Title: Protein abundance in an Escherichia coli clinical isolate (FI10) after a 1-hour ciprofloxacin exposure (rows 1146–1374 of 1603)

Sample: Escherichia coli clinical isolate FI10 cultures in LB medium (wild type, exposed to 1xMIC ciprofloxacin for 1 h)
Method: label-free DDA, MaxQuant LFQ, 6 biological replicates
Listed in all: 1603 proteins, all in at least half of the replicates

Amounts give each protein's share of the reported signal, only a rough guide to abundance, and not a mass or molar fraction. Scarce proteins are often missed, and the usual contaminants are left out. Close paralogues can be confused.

cca (Fused tRNA nucleotidyltransferase/2,3-cyclic phosphodiesterase/2 nucleotidase/phosphatase Cca)	29 ppm
FAZ83_25490 (YciK family oxidoreductase)	29 ppm
gcvH (Glycine cleavage system protein GcvH)	29 ppm
FAZ83_23335 (Bacterioferritin)	29 ppm
FAZ83_02415 (DUF1315 family protein)	29 ppm
dkgA (2,5-didehydrogluconate reductase DkgA)	29 ppm
FAZ83_02985 (Uncharacterized protein)	29 ppm
fbaB (Class I fructose-bisphosphate aldolase)	28 ppm
tolA (Cell envelope integrity protein TolA)	28 ppm
hisA (1-(5-phosphoribosyl)-5-[(5-phosphoribosylamino)methylideneamino]imidazole-4-carboxamide isomerase)	28 ppm
FAZ83_09705 (Lysine decarboxylase CadA)	28 ppm
nhaR (Transcriptional activator NhaR)	28 ppm
yajL (Protein deglycase YajL)	28 ppm
FAZ83_11290 (Protein SlyX)	28 ppm
FAZ83_14865 (Lipoprotein)	28 ppm
rlmG (23S rRNA (Guanine(1835)-N(2))-methyltransferase RlmG)	28 ppm
fabR (HTH-type transcriptional repressor FabR)	28 ppm
fliM (Flagellar motor switch protein FliM)	28 ppm
FAZ83_05450 (Prolipoprotein diacylglyceryl transferase)	28 ppm
FAZ83_19305 (3-deoxy-D-manno-octulosonic acid transferase)	28 ppm
tehB (Tellurite resistance methyltransferase TehB)	27 ppm
FAZ83_06045 (Erythrose-4-phosphate dehydrogenase)	27 ppm
znuA (Zinc ABC transporter substrate-binding protein ZnuA)	27 ppm
fldB (Flavodoxin FldB)	27 ppm
FAZ83_05975 (D-3-phosphoglycerate dehydrogenase)	27 ppm
FAZ83_00110 (Formyl-CoA--oxalate CoA-transferase)	27 ppm
ubiI (FAD-dependent 2-octaprenylphenol hydroxylase)	27 ppm
emtA (Membrane-bound lytic murein transglycosylase EmtA)	27 ppm
panM (Aspartate 1-decarboxylase autocleavage activator PanM)	27 ppm
pspE (Thiosulfate sulfurtransferase PspE)	27 ppm
FAZ83_21500 (HTH-type transcriptional repressor NsrR)	27 ppm
FAZ83_04205 (PadR family transcriptional regulator)	27 ppm
rlmA (23S rRNA (Guanine(745)-N(1))-methyltransferase)	27 ppm
rlpA (Endolytic peptidoglycan transglycosylase RlpA)	27 ppm
rcsD (Phosphotransferase RcsD)	27 ppm
pmrB (Two-component system sensor histidine kinase PmrB)	26 ppm
pncC (Nicotinamide-nucleotide amidase)	26 ppm
moaD (Molybdopterin synthase sulfur carrier subunit)	26 ppm
rstA (Two-component system response regulator RstA)	26 ppm
rfaH (Transcription/translation regulatory transformer protein RfaH)	26 ppm
putP (Sodium/proline symporter PutP)	26 ppm
eptA (Phosphoethanolamine transferase EptA)	26 ppm
nuoL (NADH-quinone oxidoreductase subunit L)	26 ppm
moaC (Cyclic pyranopterin monophosphate synthase MoaC)	26 ppm
sapD (Peptide ABC transporter ATP-binding protein SapD)	26 ppm
FAZ83_02690 (DUF481 domain-containing protein)	26 ppm
elaB (Stress response protein ElaB)	25 ppm
sufB (Fe-S cluster assembly protein SufB)	25 ppm
sixA (Phosphohistidine phosphatase SixA)	25 ppm
ansP (L-asparagine permease)	25 ppm
lptF (LPS export ABC transporter permease LptF)	25 ppm
tap (Methyl-accepting chemotaxis protein IV)	25 ppm
rlmF (23S rRNA (Adenine(1618)-N(6))-methyltransferase RlmF)	25 ppm
entC (Isochorismate synthase EntC)	25 ppm
cutC (Copper homeostasis protein CutC)	25 ppm
menF (Isochorismate synthase MenF)	25 ppm
hdeB (Acid-activated periplasmic chaperone HdeB)	25 ppm
gpmB (Phosphoglycerate mutase GpmB)	24 ppm
FAZ83_13135 (Trifunctional nicotinamide-nucleotide adenylyltransferase/ribosylnicotinamide kinase/transcriptional regulator NadR)	24 ppm
mrdA (Peptidoglycan DD-transpeptidase MrdA)	24 ppm
FAZ83_23000 (Sulfate ABC transporter substrate-binding protein)	24 ppm
ppnP (Pyrimidine/purine nucleoside phosphorylase)	24 ppm
gabD (NADP-dependent succinate-semialdehyde dehydrogenase)	24 ppm
FAZ83_21855 (Nitrogen regulation protein NR(I))	24 ppm
FAZ83_07445 (tRNA/rRNA methyltransferase)	24 ppm
gltI (Glutamate/aspartate ABC transporter substrate-binding protein GltI)	24 ppm
minC (Septum site-determining protein MinC)	24 ppm
FAZ83_14370 (DUF484 domain-containing protein)	24 ppm
hypB (Hydrogenase nickel incorporation protein HypB)	24 ppm
birA (Bifunctional biotin--[acetyl-CoA-carboxylase] ligase/biotin operon repressor BirA)	24 ppm
purE (5-(Carboxyamino)imidazole ribonucleotide mutase)	24 ppm
lpxL (LpxL/LpxP family Kdo(2)-lipid IV(A) lauroyl/palmitoleoyl acyltransferase)	24 ppm
trmH (tRNA (Guanosine(18)-2-O)-methyltransferase TrmH)	24 ppm
osmE (Osmotically-inducible lipoprotein OsmE)	24 ppm
ECFI10_00547 (hypothetical protein)	24 ppm
tamB (Autotransporter assembly complex protein TamB)	24 ppm
FAZ83_01505 (LysR family transcriptional regulator)	23 ppm
cueO (Multicopper oxidase CueO)	23 ppm
dkgB (2,5-didehydrogluconate reductase DkgB)	23 ppm
amiA (N-acetylmuramoyl-L-alanine amidase AmiA)	23 ppm
FAZ83_06160 (YggU family protein)	23 ppm
ispE (4-(Cytidine 5-diphospho)-2-C-methyl-D-erythritol kinase)	23 ppm
pabB (Aminodeoxychorismate synthase component 1)	23 ppm
dmsA (Dimethylsulfoxide reductase subunit A)	23 ppm
FAZ83_23660 (LexA regulated protein)	23 ppm
creA (Protein CreA)	23 ppm
dapF (Diaminopimelate epimerase)	23 ppm
lapA (Lipopolysaccharide assembly protein LapA)	23 ppm
yciA (Acyl-CoA thioester hydrolase YciA)	23 ppm
FAZ83_15100 (NADH oxidoreductase)	23 ppm
msrA (Peptide-methionine (S)-S-oxide reductase MsrA)	23 ppm
hha (Hemolysin expression modulator Hha)	23 ppm
lolC (Lipoprotein-releasing ABC transporter permease subunit LolC)	23 ppm
ravA	23 ppm
menD (2-succinyl-5-enolpyruvyl-6-hydroxy-3-cyclohexene-1-carboxylic-acid synthase)	22 ppm
apaH (Bis(5-nucleosyl)-tetraphosphatase (Symmetrical))	22 ppm
lnt (Apolipoprotein N-acyltransferase)	22 ppm
ubiF (2-octaprenyl-3-methyl-6-methoxy-1,4-benzoquinol hydroxylase)	22 ppm
ampH (D-alanyl-D-alanine-carboxypeptidase/endopeptidase AmpH)	22 ppm
cysM (Cysteine synthase B)	22 ppm
hisH (Imidazole glycerol phosphate synthase subunit HisH)	22 ppm
FAZ83_10890 (Glycogen phosphorylase)	22 ppm
nikR (Nickel-responsive transcriptional regulator NikR)	22 ppm
FAZ83_05240 (SecY-interacting protein)	22 ppm
gabT (4-aminobutyrate--2-oxoglutarate transaminase)	22 ppm
cydD (Cysteine/glutathione ABC transporter permease/ATP-binding protein CydD)	22 ppm
feoB (Fe(2+) transporter permease subunit FeoB)	22 ppm
rseA (Anti-sigma-E factor RseA)	22 ppm
rsmJ (16S rRNA (Guanine(1516)-N(2))-methyltransferase RsmJ)	22 ppm
FAZ83_14830 (YceI family protein)	22 ppm
tdcG (L-serine ammonia-lyase)	22 ppm
ybbO (NADP(+)-dependent aldehyde reductase)	22 ppm
dusC (tRNA dihydrouridine(16) synthase DusC)	22 ppm
cpxA (Envelope stress sensor histidine kinase CpxA)	22 ppm
dacB (Serine-type D-Ala-D-Ala carboxypeptidase)	22 ppm
FAZ83_02055 (Tellurite resistance TerB family protein)	22 ppm
FAZ83_06440 (Methionine ABC transporter)	22 ppm
FAZ83_11245 (OsmC family protein)	21 ppm
pncA (Bifunctional nicotinamidase/pyrazinamidase)	21 ppm
FAZ83_25515 (Serine/threonine protein kinase)	21 ppm
FAZ83_09120 (Fructokinase)	21 ppm
miaA (tRNA (Adenosine(37)-N6)-dimethylallyltransferase MiaA)	21 ppm
rpoN (RNA polymerase factor sigma-54)	21 ppm
FAZ83_09655 (Class I fumarate hydratase)	21 ppm
nlpI (Lipoprotein NlpI)	21 ppm
avtA (Valine--pyruvate transaminase)	21 ppm
FAZ83_13330 (DUF3748 domain-containing protein)	21 ppm
FAZ83_22180 (RnfH family protein)	21 ppm
nuoH (NADH-quinone oxidoreductase subunit NuoH)	21 ppm
moeB (Molybdopterin-synthase adenylyltransferase MoeB)	21 ppm
sapA (Peptide ABC transporter substrate-binding protein SapA)	21 ppm
nadK (NAD(+) kinase)	21 ppm
surE (5/3-nucleotidase SurE)	21 ppm
glgA (Glycogen synthase GlgA)	21 ppm
FAZ83_16600 (dCTP deaminase)	21 ppm
yeaY (Slp family lipoprotein YeaY)	21 ppm
cysN (Sulfate adenylyltransferase subunit CysN)	21 ppm
FAZ83_24210 (ShET2/EspL2 family type III secretion system effector toxin)	21 ppm
FAZ83_00855 (5-deoxynucleotidase)	20 ppm
FAZ83_04905 (N-acetylmannosamine-6-phosphate 2-epimerase)	20 ppm
FAZ83_18900 (Flagellar brake protein)	20 ppm
FAZ83_01945 (Hydrolase)	20 ppm
murQ (N-acetylmuramic acid 6-phosphate etherase)	20 ppm
FAZ83_18665 (CDP-diacylglycerol diphosphatase)	20 ppm
pepT (Peptidase T)	20 ppm
FAZ83_19605 (SPFH/Band 7/PHB domain protein)	20 ppm
FAZ83_10840 (Quercetin 2,3-dioxygenase)	20 ppm
arnC (Undecaprenyl-phosphate 4-deoxy-4-formamido-L-arabinose transferase)	20 ppm
ydfZ (Putative selenium delivery protein YdfZ)	20 ppm
gppA (Guanosine-5-triphosphate,3-diphosphate diphosphatase)	20 ppm
FAZ83_24260 (Glutathione S-transferase)	20 ppm
grxB (Glutaredoxin 2)	20 ppm
fhuE (Ferric-rhodotorulic acid/ferric-coprogen receptor FhuE)	20 ppm
rfaC (Lipopolysaccharide heptosyltransferase RfaC)	20 ppm
tusA (Sulfurtransferase TusA)	20 ppm
FAZ83_08305 (Uracil-DNA glycosylase)	20 ppm
diaA (DnaA initiator-associating protein DiaA)	20 ppm
asnC (Transcriptional regulator AsnC)	20 ppm
narP (Nitrate/nitrite response regulator protein NarP)	19 ppm
FAZ83_05225 (Flavodoxin)	19 ppm
FAZ83_19515 (Kef family K(+) transporter)	19 ppm
ECFI10_01939 (glyoxalase III, Hsp31 molecular chaperone)	19 ppm
ydgT (Transcription modulator YdgT)	19 ppm
rnpA (Ribonuclease P protein component)	19 ppm
rffT (TDP-N-acetylfucosamine:lipid II N-acetylfucosaminyltransferase)	19 ppm
hdfR (HTH-type transcriptional regulator HdfR)	19 ppm
FAZ83_05990 (LysR family transcriptional regulator ArgP)	19 ppm
pdxA (4-hydroxythreonine-4-phosphate dehydrogenase PdxA)	19 ppm
argF (Ornithine carbamoyltransferase)	19 ppm
cra (Catabolite repressor/activator)	19 ppm
FAZ83_03145 (Endonuclease III)	19 ppm
rpoS (RNA polymerase sigma factor RpoS)	19 ppm
lpxK (Tetraacyldisaccharide 4-kinase)	19 ppm
FAZ83_15120 (NAD(P)-dependent oxidoreductase)	19 ppm
FAZ83_15760 (Sulfate adenylyltransferase subunit 2)	18 ppm
rimI (Ribosomal-protein-alanine N-acetyltransferase)	18 ppm
FAZ83_05395 (AMIN domain-containing protein)	18 ppm
glgC (Glucose-1-phosphate adenylyltransferase)	18 ppm
dnaC (DNA replication protein DnaC)	18 ppm
metE (5-methyltetrahydropteroyltriglutamate--homocysteine S-methyltransferase)	18 ppm
FAZ83_10140 (Ribonuclease I)	18 ppm
FAZ83_09315 (Quinone oxidoreductase)	18 ppm
mutY (A/G-specific adenine glycosylase)	18 ppm
ilvA (Threonine ammonia-lyase, biosynthetic)	18 ppm
mlaE (Lipid asymmetry maintenance ABC transporter permease subunit MlaE)	18 ppm
ptsP (Phosphoenolpyruvate--protein phosphotransferase)	18 ppm
FAZ83_13050 (Pyrimidine 5-nucleotidase)	18 ppm
FAZ83_22490 (Malate/lactate/ureidoglycolate dehydrogenase)	17 ppm
yieH (6-phosphogluconate phosphatase)	17 ppm
hemW (Heme chaperone HemW)	17 ppm
hrpB (ATP-dependent helicase HrpB)	17 ppm
rsxG (Electron transport complex subunit RsxG)	17 ppm
pyrB (Aspartate carbamoyltransferase)	17 ppm
ECFI10_03556 (hypothetical protein)	17 ppm
FAZ83_21940 (DeoR/GlpR transcriptional regulator)	17 ppm
glpA (Anaerobic glycerol-3-phosphate dehydrogenase subunit A)	17 ppm
aas (Bifunctional protein Aas)	16 ppm
epmB (EF-P beta-lysylation protein EpmB)	16 ppm
FAZ83_16155 (DUF853 domain-containing protein)	16 ppm
dmsD (Tat proofreading chaperone DmsD)	16 ppm
allR (HTH-type transcriptional repressor AllR)	16 ppm
mnmC (Bifunctional tRNA (5-methylaminomethyl-2-thiouridine)(34)-methyltransferase MnmD/FAD-dependent 5-carboxymethylaminomethyl-2-thiouridine(34) oxidoreductase MnmC)	16 ppm
glpE (Thiosulfate sulfurtransferase GlpE)	16 ppm
FAZ83_17625 (Nif3-like dinuclear metal center hexameric protein)	16 ppm
rbsD (D-ribose pyranase)	16 ppm
FAZ83_04365 (LysR family transcriptional regulator)	16 ppm
ldcA (Muramoyltetrapeptide carboxypeptidase)	16 ppm
rluA (Bifunctional tRNA pseudouridine(32) synthase/23S rRNA pseudouridine(746) synthase RluA)	16 ppm
dnaG (DNA primase)	16 ppm
FAZ83_13795 (Glutaminase 2)	16 ppm
glnE (Bifunctional [glutamate--ammonia ligase]-adenylyl-L-tyrosine phosphorylase/[glutamate--ammonia-ligase]adenylyltransferase)	16 ppm
fliS (Flagellar export chaperone FliS)	16 ppm
rsmD (16S rRNA (Guanine(966)-N(2))-methyltransferase)	16 ppm
yihX (Glucose-1-phosphatase)	16 ppm
ispF (2-C-methyl-D-erythritol 2,4-cyclodiphosphate synthase)	16 ppm
dauA (C4-dicarboxylic acid transporter DauA)	16 ppm
feoA (Ferrous iron transporter A)	16 ppm
evgA (Acid-sensing system DNA-binding response regulator EvgA)	15 ppm
entE ((2,3-dihydroxybenzoyl)adenylate synthase)	15 ppm
FAZ83_00955 (GNAT family N-acetyltransferase)	15 ppm
FAZ83_02385 (PrkA family serine protein kinase)	15 ppm
ytfB (Cell division protein YtfB)	15 ppm
metC (Cystathionine beta-lyase)	15 ppm
nlpE (Envelope stress response activation lipoprotein NlpE)	15 ppm
polB (DNA polymerase II)	15 ppm
znuC (Zinc ABC transporter ATP-binding protein ZnuC)	15 ppm
FAZ83_15150 (Lipoprotein)	15 ppm
FAZ83_04350 (Glutathione S-transferase family protein)	15 ppm
FAZ83_15920 (YtfJ family protein)	15 ppm